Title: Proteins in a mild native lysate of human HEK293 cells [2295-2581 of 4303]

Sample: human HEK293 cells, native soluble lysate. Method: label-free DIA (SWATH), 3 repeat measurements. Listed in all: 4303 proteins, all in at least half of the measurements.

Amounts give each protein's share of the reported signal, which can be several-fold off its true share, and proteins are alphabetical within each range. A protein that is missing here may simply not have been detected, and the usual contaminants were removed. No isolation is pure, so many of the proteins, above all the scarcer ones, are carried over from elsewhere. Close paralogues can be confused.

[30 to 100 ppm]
AAR2 (Protein AAR2 homolog) [Q9Y312]; ABHD12 (Lysophosphatidylserine lipase ABHD12) [Q8N2K0]: usual location: endoplasmic reticulum; ABI1 (Abl interactor 1) [Q8IZP0]: usual location: cytoplasm and nucleus; ABRAXAS2 (BRISC complex subunit Abraxas 2) [Q15018]: usual location: cytoplasm and nucleus; ACBD5 (Acyl-CoA-binding domain-containing protein 5) [Q5T8D3]: usual location: peroxisome; ACSL1 (Long-chain-fatty-acid--CoA ligase 1) [P33121]: usual location: mitochondrion and peroxisome; ACTMAP (Actin maturation protease) [Q5BKX5]: usual location: cytoplasm; ACTR10 (Actin-related protein 10) [Q9NZ32]: usual location: cytoplasm and cytoskeleton; ADD3 (Gamma-adducin) [Q9UEY8]: usual location: cytoplasm and cytoskeleton; ADGRE5 (Adhesion G protein-coupled receptor E5) [P48960]: usual location: cell membrane and secreted.
ADISSP (Adipose-secreted signaling protein) [Q9GZN8]: usual location: secreted; ADRM1 (Proteasomal ubiquitin receptor ADRM1) [Q16186]: usual location: cytoplasm and nucleus; ANAPC4 (Anaphase-promoting complex subunit 4) [Q9UJX5]: usual location: nucleus; ANKFY1 (Rabankyrin-5) [Q9P2R3]: usual location: cytoplasm and endosome membrane; AP3S1 (AP-3 complex subunit sigma-1) [Q92572]: usual location: Golgi and cytoplasmic vesicle membrane; ARF6 (ADP-ribosylation factor 6) [P62330]: usual location: cytoplasm and cytosol; ARL6IP4 (ADP-ribosylation factor-like protein 6-interacting protein 4) [Q66PJ3]: usual location: nucleus and nucleolus; ARMC6 (Armadillo repeat-containing protein 6) [Q6NXE6]; ARPC1B (Actin-related protein 2/3 complex subunit 1B) [O15143]: usual location: cytoplasm and cytoskeleton; ARPC5L (Actin-related protein 2/3 complex subunit 5-like protein) [Q9BPX5]: usual location: cytoplasm and cytoskeleton.
ASPH (Aspartyl/asparaginyl beta-hydroxylase) [Q12797]: usual location: endoplasmic reticulum and sarcoplasmic reticulum membrane; ATG3 (Ubiquitin-like-conjugating enzyme ATG3) [Q9NT62]: usual location: cytoplasm; ATL2 (Atlastin-2) [Q8NHH9]: usual location: endoplasmic reticulum; ATP6V0D1 (V-type proton ATPase subunit d 1) [P61421]: usual location: membrane and lysosome; ATP6V1D (V-type proton ATPase subunit D) [Q9Y5K8]: usual location: membrane and cytoplasmic vesicle; ATP6V1E2 (V-type proton ATPase subunit E 2) [Q96A05]; ATXN2 (Ataxin-2) [Q99700]: usual location: cytoplasm; BAIAP2 (BAR/IMD domain-containing adapter protein 2) [Q9UQB8]: usual location: cytoplasm and membrane; BID (BH3-interacting domain death agonist) [P55957]: usual location: cytoplasm and mitochondrion; BRI3BP (BRI3-binding protein) [Q8WY22]: usual location: mitochondrion.
BTAF1 (TATA-binding protein-associated factor 172) [O14981]: usual location: nucleus; CAMK1 (Calcium/calmodulin-dependent protein kinase type 1) [Q14012]: usual location: cytoplasm and nucleus; CAP2 (Adenylyl cyclase-associated protein 2) [P40123]: usual location: cell membrane; CAPNS2 (Calpain small subunit 2) [Q96L46]: usual location: cytoplasm and cell membrane; CASP8 (Caspase-8) [Q14790]: usual location: cytoplasm and nucleus; CCDC25 (Coiled-coil domain-containing protein 25) [Q86WR0]: usual location: cell membrane and endomembrane system; CCDC93 (Coiled-coil domain-containing protein 93) [Q567U6]: usual location: early endosome; CCNB1 (G2/mitotic-specific cyclin-B1) [P14635]: usual location: cytoplasm and nucleus; CD151 (CD151 antigen) [P48509]: usual location: cell membrane; CD63 (CD63 antigen) [P08962]: usual location: cell membrane and lysosome.
CD9 (CD9 antigen) [P21926]: usual location: cell membrane and membrane; CDC42EP1 (Cdc42 effector protein 1) [Q00587]: usual location: endomembrane system and cytoplasm; CDH2 (Cadherin-2) [P19022]: usual location: cell membrane and sarcolemma; CDK11A (Cyclin-dependent kinase 11A) [Q9UQ88]: usual location: cytoplasm and nucleus; CDKAL1 (Threonylcarbamoyladenosine tRNA methylthiotransferase) [Q5VV42]: usual location: endoplasmic reticulum; CELF2 (CUGBP Elav-like family member 2) [O95319]: usual location: nucleus and cytoplasm; CEP170 (Centrosomal protein of 170 kDa) [Q5SW79]: usual location: cytoplasm and cytoskeleton; CHD5 (Chromodomain-helicase-DNA-binding protein 5) [Q8TDI0]: usual location: nucleus and chromosome; CHERP (Calcium homeostasis endoplasmic reticulum protein) [Q8IWX8]: usual location: cytoplasm and perinuclear region; COG7 (Conserved oligomeric Golgi complex subunit 7) [P83436]: usual location: Golgi.
COL14A1 (Collagen alpha-1(XIV) chain) [Q05707]: usual location: secreted and extracellular space; COX7A2L (Cytochrome c oxidase subunit 7A2-like, mitochondrial) [O14548]: usual location: mitochondrion; CPSF3 (Cleavage and polyadenylation specificity factor subunit 3) [Q9UKF6]: usual location: nucleus; CPT1A (Carnitine O-palmitoyltransferase 1, liver isoform) [P50416]: usual location: mitochondrion; CRLF3 (Cytokine receptor-like factor 3) [Q8IUI8]: usual location: cytoplasm; CTNNA2 (Catenin alpha-2) [P26232]: usual location: cell membrane and cytoplasm; CTSA (Lysosomal protective protein) [P10619]: usual location: lysosome; CTSL (Procathepsin L) [P07711]: usual location: lysosome and apical cell membrane; CTSZ (Cathepsin Z) [Q9UBR2]: usual location: lysosome; DBI (Acyl-CoA-binding protein) [P07108]: usual location: endoplasmic reticulum and Golgi.
DCAF1 (DDB1- and CUL4-associated factor 1) [Q9Y4B6]: usual location: cytoplasm and nucleus; DCUN1D1 (DCN1-like protein 1) [Q96GG9]: usual location: nucleus and cytoplasm; DDX50 (ATP-dependent RNA helicase DDX50) [Q9BQ39]: usual location: nucleus and nucleolus; DERA (Deoxyribose-phosphate aldolase) [Q9Y315]: usual location: cytoplasm and cytoplasmic granule; DHRS7B (Dehydrogenase/reductase SDR family member 7B) [Q6IAN0]: usual location: endoplasmic reticulum; DHX36 (ATP-dependent DNA/RNA helicase DHX36) [Q9H2U1]: usual location: nucleus and cytoplasm; DIDO1 (Death-inducer obliterator 1) [Q9BTC0]: usual location: cytoplasm and nucleus; DPH5 (Diphthine methyl ester synthase) [Q9H2P9]; DPM3 (Dolichol-phosphate mannosyltransferase subunit 3) [Q9P2X0]: usual location: endoplasmic reticulum; DR1 (Protein Dr1) [Q01658]: usual location: nucleus.
DUS3L (tRNA-dihydrouridine(47) synthase [NAD(P)(+)]-like) [Q96G46]; ECHDC1 (Ethylmalonyl-CoA decarboxylase) [Q9NTX5]: usual location: cytoplasm and cytosol; EFL1 (Elongation factor-like GTPase 1) [Q7Z2Z2]; EIF2AK2 (Interferon-induced, double-stranded RNA-activated protein kinase) [P19525]: usual location: cytoplasm and nucleus; EIPR1 (EARP and GARP complex-interacting protein 1) [Q53HC9]: usual location: Golgi; ELMOD2 (ELMO domain-containing protein 2) [Q8IZ81]; EMC10 (ER membrane protein complex subunit 10) [Q5UCC4]: usual location: endoplasmic reticulum and secreted; ENDOG (Endonuclease G, mitochondrial) [Q14249]: usual location: mitochondrion; ENSA (Alpha-endosulfine) [O43768]: usual location: cytoplasm; ERCC6L (DNA excision repair protein ERCC-6-like) [Q2NKX8]: usual location: chromosome and centromere.
ESRP2 (Epithelial splicing regulatory protein 2) [Q9H6T0]: usual location: nucleus; ETFDH (Electron transfer flavoprotein-ubiquinone oxidoreductase, mitochondrial) [Q16134]: usual location: mitochondrion; ETHE1 (Persulfide dioxygenase ETHE1, mitochondrial) [O95571]: usual location: cytoplasm and nucleus; EXOC3 (Exocyst complex component 3) [O60645]: usual location: cytoplasm and perinuclear region; EXOC7 (Exocyst complex component 7) [Q9UPT5]: usual location: cytoplasm and cytosol; EXOC8 (Exocyst complex component 8) [Q8IYI6]: usual location: cytoplasm and perinuclear region; EXOSC10 (Exosome complex component 10) [Q01780]: usual location: cytoplasm and nucleus; FBXO22 (F-box only protein 22) [Q8NEZ5]: usual location: cytoplasm and nucleus; FCSK (L-fucose kinase) [Q8N0W3]; FDX1 (Adrenodoxin, mitochondrial) [P10109]: usual location: mitochondrion.
FERMT2 (Fermitin family homolog 2) [Q96AC1]: usual location: cytoplasm and cell cortex; FKBP2 (Peptidyl-prolyl cis-trans isomerase FKBP2) [P26885]: usual location: endoplasmic reticulum; FKBP9 (Peptidyl-prolyl cis-trans isomerase FKBP9) [O95302]: usual location: endoplasmic reticulum; FNTA (Protein farnesyltransferase/geranylgeranyltransferase type-1 subunit alpha) [P49354]; FRYL (Protein furry homolog-like) [O94915]; FXN (Frataxin, mitochondrial) [Q16595]: usual location: mitochondrion and cytoplasm; GALM (Galactose mutarotase) [Q96C23]: usual location: cytoplasm; GALNT7 (N-acetylgalactosaminyltransferase 7) [Q86SF2]: usual location: Golgi; GCLC (Glutamate--cysteine ligase catalytic subunit) [P48506]; GEMIN4 (Gem-associated protein 4) [P57678]: usual location: cytoplasm and nucleus.
GIT1 (ARF GTPase-activating protein GIT1) [Q9Y2X7]: usual location: cytoplasm and synapse; GLG1 (Golgi apparatus protein 1) [Q92896]: usual location: Golgi and cytoplasm; GMDS (GDP-mannose 4,6 dehydratase) [O60547]; GMNN (Geminin) [O75496]: usual location: cytoplasm and nucleus; GNAI3 (Guanine nucleotide-binding protein G(i) subunit alpha-3) [P08754]: usual location: cytoplasm and cell membrane; GNAS (Guanine nucleotide-binding protein G(s) subunit alpha isoforms XLas) [Q5JWF2]: usual location: cell membrane and apical cell membrane; GNB2 (Guanine nucleotide-binding protein G(I)/G(S)/G(T) subunit beta-2) [P62879]: usual location: cytoplasm and perinuclear region; GOPC (Golgi-associated PDZ and coiled-coil motif-containing protein) [Q9HD26]: usual location: cytoplasm and Golgi; GRPEL2 (GrpE protein homolog 2, mitochondrial) [Q8TAA5]: usual location: mitochondrion; GTF2A1 (Transcription initiation factor IIA subunit 1) [P52655]: usual location: nucleus.
GTF3C5 (General transcription factor 3C polypeptide 5) [Q9Y5Q8]: usual location: nucleus; HAUS5 (HAUS augmin-like complex subunit 5) [O94927]: usual location: cytoplasm and cytoskeleton; HDAC4 (Histone deacetylase 4) [P56524]: usual location: nucleus and cytoplasm; HEATR1 (HEAT repeat-containing protein 1) [Q9H583]: usual location: nucleus and nucleolus; HECTD1 (E3 ubiquitin-protein ligase HECTD1) [Q9ULT8]; HEXIM1 (Protein HEXIM1) [O94992]: usual location: nucleus and cytoplasm; HLA-A (HLA class I histocompatibility antigen, A alpha chain) [P04439]: usual location: cell membrane and endoplasmic reticulum; HLCS (Biotin--protein ligase) [P50747]: usual location: cytoplasm and mitochondrion; HNRNPH2 (Heterogeneous nuclear ribonucleoprotein H2) [P55795]: usual location: nucleus and nucleoplasm; HNRNPH3 (Heterogeneous nuclear ribonucleoprotein H3) [P31942]: usual location: nucleus.
HTRA2 (Serine protease HTRA2, mitochondrial) [O43464]: usual location: mitochondrion and endoplasmic reticulum; IER3IP1 (Immediate early response 3-interacting protein 1) [Q9Y5U9]: usual location: endoplasmic reticulum; IFT27 (Intraflagellar transport protein 27 homolog) [Q9BW83]: usual location: cell projection and cilium; IKBKG (NF-kappa-B essential modulator) [Q9Y6K9]: usual location: cytoplasm and nucleus; ITGAX (Integrin alpha-X) [P20702]: usual location: membrane; ITPR3 (Inositol 1,4,5-trisphosphate-gated calcium channel ITPR3) [Q14573]: usual location: endoplasmic reticulum and cytoplasmic vesicle; JCHAIN (Immunoglobulin J chain) [P01591]: usual location: secreted; KIF13B (Kinesin-like protein KIF13B) [Q9NQT8]: usual location: cytoplasm and cytoskeleton; KIF1A (Kinesin-like protein KIF1A) [Q12756]: usual location: cytoplasm and cytoskeleton; KIF5C (Kinesin heavy chain isoform 5C) [O60282]: usual location: cytoplasm and cytoskeleton.
LAMTOR1 (Ragulator complex protein LAMTOR1) [Q6IAA8]: usual location: lysosome and late endosome membrane; LAMTOR5 (Ragulator complex protein LAMTOR5) [O43504]: usual location: lysosome and cytoplasm; LEMD3 (Inner nuclear membrane protein Man1) [Q9Y2U8]: usual location: nucleus; LGALS4 (Galectin-4) [P56470]; LGMN (Legumain) [Q99538]: usual location: lysosome; LIMA1 (LIM domain and actin-binding protein 1) [Q9UHB6]: usual location: cytoplasm and cell junction; LNPK (Endoplasmic reticulum junction formation protein lunapark) [Q9C0E8]: usual location: endoplasmic reticulum; LPP (Lipoma-preferred partner) [Q93052]: usual location: nucleus and cytoplasm; LSM12 (Protein LSM12) [Q3MHD2]: usual location: cytoplasm; LSP1 (Lymphocyte-specific protein 1) [P33241]: usual location: cell membrane.
LYZ (Lysozyme C) [P61626]: usual location: secreted; LZTFL1 (Leucine zipper transcription factor-like protein 1) [Q9NQ48]: usual location: cytoplasm; MACROD1 (ADP-ribose glycohydrolase MACROD1) [Q9BQ69]: usual location: nucleus; MAN2B1 (Lysosomal alpha-mannosidase) [O00754]: usual location: lysosome; MAP2K4 (Dual specificity mitogen-activated protein kinase kinase 4) [P45985]: usual location: cytoplasm and nucleus; MAP3K4 (Mitogen-activated protein kinase kinase kinase 4) [Q9Y6R4]: usual location: cytoplasm and perinuclear region; MECR (Enoyl-[acyl-carrier-protein] reductase, mitochondrial) [Q9BV79]: usual location: mitochondrion and cytoplasm; MFN2 (Mitofusin-2) [O95140]: usual location: mitochondrion; MGST3 (Glutathione S-transferase 3, mitochondrial) [O14880]: usual location: mitochondrion; MIX23 (Protein MIX23) [Q4VC31].
MRPL1 (Large ribosomal subunit protein uL1m) [Q9BYD6]: usual location: mitochondrion; MRPL18 (Large ribosomal subunit protein uL18m) [Q9H0U6]: usual location: mitochondrion; MRPL28 (Large ribosomal subunit protein bL28m) [Q13084]: usual location: mitochondrion; MRPS10 (Small ribosomal subunit protein uS10m) [P82664]: usual location: mitochondrion; MRPS16 (Small ribosomal subunit protein bS16m) [Q9Y3D3]: usual location: mitochondrion; MRRF (Ribosome-recycling factor, mitochondrial) [Q96E11]: usual location: mitochondrion; MTA1 (Metastasis-associated protein MTA1) [Q13330]: usual location: nucleus and cytoplasm; MTCH1 (Mitochondrial carrier homolog 1) [Q9NZJ7]: usual location: mitochondrion; MTFP1 (Mitochondrial fission process protein 1) [Q9UDX5]: usual location: mitochondrion; MTPAP (Poly(A) RNA polymerase, mitochondrial) [Q9NVV4]: usual location: cytoplasm and mitochondrion.
NAA11 (N-alpha-acetyltransferase 11) [Q9BSU3]: usual location: cytoplasm and nucleus; NAGK (N-acetyl-D-glucosamine kinase) [Q9UJ70]; NCAM1 (Neural cell adhesion molecule 1) [P13591]: usual location: cell membrane and secreted; NDUFS5 (NADH dehydrogenase [ubiquinone] iron-sulfur protein 5) [O43920]: usual location: mitochondrion; NECAP2 (Adaptin ear-binding coat-associated protein 2) [Q9NVZ3]: usual location: cytoplasmic vesicle and clathrin-coated vesicle membrane; NFU1 (NFU1 iron-sulfur cluster scaffold homolog, mitochondrial) [Q9UMS0]: usual location: mitochondrion and cytoplasm; NID2 (Nidogen-2) [Q14112]: usual location: secreted and extracellular space; NOB1 (RNA-binding protein NOB1) [Q9ULX3]: usual location: nucleus; NOP58 (Nucleolar protein 58) [Q9Y2X3]: usual location: nucleus and nucleolus; NOTCH2 (Neurogenic locus notch homolog protein 2) [Q04721]: usual location: cell membrane and nucleus.
NPC1 (NPC intracellular cholesterol transporter 1) [O15118]: usual location: late endosome membrane and lysosome; NTMT1 (N-terminal Xaa-Pro-Lys N-methyltransferase 1) [Q9BV86]: usual location: nucleus; NUBP2 (Cytosolic Fe-S cluster assembly factor NUBP2) [Q9Y5Y2]: usual location: nucleus and cytoplasm; NUDCD3 (NudC domain-containing protein 3) [Q8IVD9]; NUDT1 (Oxidized purine nucleoside triphosphate hydrolase) [P36639]: usual location: cytoplasm and cytosol; NUDT15 (Nucleotide triphosphate diphosphatase NUDT15) [Q9NV35]; NUDT2 (Bis(5'-nucleosyl)-tetraphosphatase [asymmetrical]) [P50583]; NUMA1 (Nuclear mitotic apparatus protein 1) [Q14980]: usual location: nucleus and nucleoplasm; NXF1 (Nuclear RNA export factor 1) [Q9UBU9]: usual location: nucleus and nucleoplasm; OCIAD2 (OCIA domain-containing protein 2) [Q56VL3]: usual location: endosome and mitochondrion.
ORC2 (Origin recognition complex subunit 2) [Q13416]: usual location: nucleus; OSBPL8 (Oxysterol-binding protein-related protein 8) [Q9BZF1]: usual location: endoplasmic reticulum and nucleus; OSGEP (tRNA N6-adenosine threonylcarbamoyltransferase) [Q9NPF4]: usual location: cytoplasm and nucleus; PALLD (Palladin) [Q8WX93]: usual location: cytoplasm and cytoskeleton; PAPSS2 (Bifunctional 3'-phosphoadenosine 5'-phosphosulfate synthase 2) [O95340]; PAWR (PRKC apoptosis WT1 regulator protein) [Q96IZ0]: usual location: cytoplasm and nucleus; PAXX (Protein PAXX) [Q9BUH6]: usual location: nucleus and chromosome; PCID2 (PCI domain-containing protein 2) [Q5JVF3]: usual location: cytoplasm and nucleus; PDK3 ([Pyruvate dehydrogenase (acetyl-transferring)] kinase isozyme 3, mitochondrial) [Q15120]: usual location: mitochondrion; PHPT1 (14 kDa phosphohistidine phosphatase) [Q9NRX4]: usual location: cytoplasm.
PI4K2A (Phosphatidylinositol 4-kinase type 2-alpha) [Q9BTU6]: usual location: Golgi and membrane raft; PIGT (GPI-anchor transamidase component PIGT) [Q969N2]: usual location: endoplasmic reticulum; PITPNA (Phosphatidylinositol transfer protein alpha isoform) [Q00169]: usual location: cytoplasm and nucleus; POLR3C (DNA-directed RNA polymerase III subunit RPC3) [Q9BUI4]: usual location: nucleus; POLR3F (DNA-directed RNA polymerase III subunit RPC6) [Q9H1D9]: usual location: nucleus; POTEE (POTE ankyrin domain family member E) [Q6S8J3]; PPCS (Phosphopantothenate--cysteine ligase) [Q9HAB8]; PPP2R2C (Serine/threonine-protein phosphatase 2A 55 kDa regulatory subunit B gamma isoform) [Q9Y2T4]; PPP3CA (Protein phosphatase 3 catalytic subunit alpha) [Q08209]: usual location: cytoplasm and cell membrane; PPP4R3B (Serine/threonine-protein phosphatase 4 regulatory subunit 3B) [Q5MIZ7]: usual location: cytoplasm and cytoskeleton.
PREB (Guanine nucleotide-exchange factor SEC12) [Q9HCU5]: usual location: endoplasmic reticulum and nucleus; PRKAA1 (5'-AMP-activated protein kinase catalytic subunit alpha-1) [Q13131]: usual location: cytoplasm and nucleus; PRMT8 (Protein arginine N-methyltransferase 8) [Q9NR22]: usual location: cell membrane; PRXL2A (Peroxiredoxin-like 2A) [Q9BRX8]: usual location: cytoplasm and secreted; PSMA8 (Proteasome subunit alpha-type 8) [Q8TAA3]: usual location: nucleus; QNG1 (Queuosine 5'-phosphate N-glycosylase/hydrolase) [Q5T6V5]; QPRT (Nicotinate-nucleotide pyrophosphorylase [carboxylating]) [Q15274]; QRSL1 (Glutamyl-tRNA(Gln) amidotransferase subunit A, mitochondrial) [Q9H0R6]: usual location: mitochondrion; RAB35 (Ras-related protein Rab-35) [Q15286]: usual location: cell membrane and membrane; RAB8A (Ras-related protein Rab-8A) [P61006]: usual location: cell membrane and Golgi.
RAB9A (Ras-related protein Rab-9A) [P51151]: usual location: cell membrane and endoplasmic reticulum; RABEP1 (Rab GTPase-binding effector protein 1) [Q15276]: usual location: cytoplasm and early endosome; RACGAP1 (Rac GTPase-activating protein 1) [Q9H0H5]: usual location: nucleus and cytoplasm; RANBP9 (Ran-binding protein 9) [Q96S59]: usual location: cytoplasm and nucleus; RBM27 (RNA-binding protein 27) [Q9P2N5]: usual location: cytoplasm and nucleus; RBM3 (RNA-binding protein 3) [P98179]: usual location: nucleus and cytoplasm; RDH13 (Retinol dehydrogenase 13) [Q8NBN7]: usual location: mitochondrion; RGPD4 (RanBP2-like and GRIP domain-containing protein 4) [Q7Z3J3]; RGPD8 (RANBP2-like and GRIP domain-containing protein 8) [O14715]; RHOT1 (Mitochondrial Rho GTPase 1) [Q8IXI2]: usual location: mitochondrion.
RNF126 (E3 ubiquitin-protein ligase RNF126) [Q9BV68]: usual location: cytoplasm and nucleus; RNPS1 (RNA-binding protein with serine-rich domain 1) [Q15287]: usual location: nucleus and cytoplasm; ROCK2 (Rho-associated protein kinase 2) [O75116]: usual location: cytoplasm and cell membrane; RPL36AL (Ribosomal protein eL42-like) [Q969Q0]: usual location: cytoplasm; RPS26 (Small ribosomal subunit protein eS26) [P62854]: usual location: cytoplasm and cytosol; RRP1B (Ribosomal RNA processing protein 1 homolog B) [Q14684]: usual location: nucleus and nucleolus; RSRC2 (Arginine/serine-rich coiled-coil protein 2) [Q7L4I2]; SAAL1 (Protein SAAL1) [Q96ER3]: usual location: nucleus; SARM1 (NAD(+) hydrolase SARM1) [Q6SZW1]: usual location: cytoplasm and cell projection; SCAF8 (SR-related and CTD-associated factor 8) [Q9UPN6]: usual location: nucleus.
SCML1 (Sex comb on midleg-like protein 1) [Q9UN30]: usual location: nucleus; SDCBP (Syntenin-1) [O00560]: usual location: cell junction and focal adhesion; SDF2L1 (Stromal cell-derived factor 2-like protein 1) [Q9HCN8]: usual location: endoplasmic reticulum; SEC62 (Translocation protein SEC62) [Q99442]: usual location: endoplasmic reticulum; SETD3 (Actin-histidine N-methyltransferase) [Q86TU7]: usual location: cytoplasm and nucleus; SGTB (Small glutamine-rich tetratricopeptide repeat-containing protein beta) [Q96EQ0]; SH3BGRL (Adapter SH3BGRL) [O75368]: usual location: cytoplasm and cytosol; SIKE1 (Suppressor of IKBKE 1) [Q9BRV8]: usual location: cytoplasm; SKP2 (S-phase kinase-associated protein 2) [Q13309]: usual location: cytoplasm and nucleus; SLC29A1 (Equilibrative nucleoside transporter 1) [Q99808]: usual location: basolateral cell membrane and apical cell membrane.
SLC7A5 (Large neutral amino acids transporter small subunit 1) [Q01650]: usual location: apical cell membrane and cell membrane; SMAP1 (Stromal membrane-associated protein 1) [Q8IYB5]: usual location: cell membrane; SMAP2 (Stromal membrane-associated protein 2) [Q8WU79]: usual location: cytoplasm; SMARCA4 (SWI/SNF-related matrix-associated actin-dependent regulator of chromatin subfamily A member 4) [P51532]: usual location: nucleus; SMN1 (Survival motor neuron protein) [Q16637]: usual location: nucleus and gem; SMNDC1 (Survival of motor neuron-related-splicing factor 30) [O75940]: usual location: nucleus and cajal body; SMU1 (WD40 repeat-containing protein SMU1) [Q2TAY7]: usual location: cytoplasm and nucleus; SNCA (Alpha-synuclein) [P37840]: usual location: cytoplasm and membrane; SNF8 (Vacuolar-sorting protein SNF8) [Q96H20]: usual location: cytoplasm and endosome membrane; SPC24 (Kinetochore protein Spc24) [Q8NBT2]: usual location: nucleus and chromosome.
SPC25 (Kinetochore protein Spc25) [Q9HBM1]: usual location: nucleus and chromosome; SRSF5 (Serine/arginine-rich splicing factor 5) [Q13243]: usual location: nucleus; SSRP1 (FACT complex subunit SSRP1) [Q08945]: usual location: nucleus and nucleolus; STK25 (Serine/threonine-protein kinase 25) [O00506]: usual location: cytoplasm and Golgi; STRN (Striatin) [O43815]: usual location: cytoplasm and membrane; STXBP1 (Syntaxin-binding protein 1) [P61764]: usual location: cytoplasm and cytosol; SUPT4H1 (Transcription elongation factor SPT4) [P63272]: usual location: nucleus; SYNGR1 (Synaptogyrin-1) [O43759]: usual location: cytoplasmic vesicle and secretory vesicle; TAB1 (TGF-beta-activated kinase 1 and MAP3K7-binding protein 1) [Q15750]: usual location: cytoplasm and cytosol; TARBP1 (tRNA (guanosine(18)-2'-O)-methyltransferase TARBP1) [Q13395].
TATDN1 (Deoxyribonuclease TATDN1) [Q6P1N9]: usual location: nucleus; TEX264 (Testis-expressed protein 264) [Q9Y6I9]: usual location: endoplasmic reticulum and cytoplasmic vesicle; TIMM10 (Mitochondrial import inner membrane translocase subunit Tim10) [P62072]: usual location: mitochondrion; TIMM8A (Mitochondrial import inner membrane translocase subunit Tim8 A) [O60220]: usual location: mitochondrion; TLE4 (Transducin-like enhancer protein 4) [Q04727]: usual location: nucleus; TMEM205 (Transmembrane protein 205) [Q6UW68]: usual location: membrane; TMUB1 (Transmembrane and ubiquitin-like domain-containing protein 1) [Q9BVT8]: usual location: membrane and postsynaptic cell membrane; TOR1A (Torsin-1A) [O14656]: usual location: endoplasmic reticulum and nucleus; TP53RK (EKC/KEOPS complex subunit TP53RK) [Q96S44]: usual location: cytoplasm and nucleus; TPP1 (Tripeptidyl-peptidase 1) [O14773]: usual location: lysosome and melanosome.
TRRAP (Transformation/transcription domain-associated protein) [Q9Y4A5]: usual location: nucleus; TUBG1 (Tubulin gamma-1 chain) [P23258]: usual location: cytoplasm and cytoskeleton; TXN2 (Thioredoxin, mitochondrial) [Q99757]: usual location: mitochondrion; TXNDC9 (Thioredoxin domain-containing protein 9) [O14530]: usual location: cytoplasm and nucleus; UBE2E3 (Ubiquitin-conjugating enzyme E2 E3) [Q969T4]: usual location: nucleus and cytoplasm; UBE2G2 (Ubiquitin-conjugating enzyme E2 G2) [P60604]: usual location: endoplasmic reticulum and lipid droplet; UBE3C (Ubiquitin-protein ligase E3C) [Q15386]; UBFD1 (Ubiquitin domain-containing protein UBFD1) [O14562]; UCK2 (Uridine-cytidine kinase 2) [Q9BZX2]; USP8 (Ubiquitin carboxyl-terminal hydrolase 8) [P40818]: usual location: cytoplasm and nucleus.
WAPL (Wings apart-like protein homolog) [Q7Z5K2]: usual location: nucleus and chromosome; WARS2 (Tryptophan--tRNA ligase, mitochondrial) [Q9UGM6]: usual location: mitochondrion; WASL (Actin nucleation-promoting factor WASL) [O00401]: usual location: cytoplasm and cytoskeleton; WDHD1 (WD repeat and HMG-box DNA-binding protein 1) [O75717]: usual location: nucleus and nucleoplasm; WDR12 (Ribosome biogenesis protein WDR12) [Q9GZL7]: usual location: nucleus and nucleolus; WDR26 (WD repeat-containing protein 26) [Q9H7D7]: usual location: cytoplasm and nucleus; ZNF428 (Zinc finger protein 428) [Q96B54].